## Danio rerio Eukaryotic translation initiation factor 3 subunit M (eif3m) [Q7T3B0]

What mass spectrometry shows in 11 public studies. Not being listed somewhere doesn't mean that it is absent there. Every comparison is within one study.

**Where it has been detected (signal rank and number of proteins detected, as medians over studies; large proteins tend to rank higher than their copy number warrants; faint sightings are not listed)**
- retina: rank 490 of 1300 (1 study)
- embryo: rank 1200 of 5700 (2 studies, 590 to 1800)
- endothelial cells: rank 740 of 2000 (1 study)
- larva: rank 1600 of 6000 (1 study)
- larval trunk: rank 1700 of 5700 (1 study)
- gastrointestinal tract: rank 970 of 1700 (1 study)
- liver: rank 1700 of 5200 (1 study)
- atrium: rank 2000 of 5300 (1 study)
- ventricle: rank 2500 of 5000 (1 study)
- sperm: rank 2500 of 4700 (1 study)
- PAC2 cells: rank 3300 of 6400 (1 study)

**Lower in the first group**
- zebrafish PAC2 embryonic cell line cultured cells | day 18 (early stationary phase) vs day 7 (mid-exponential phase) | 1.5x (n=3)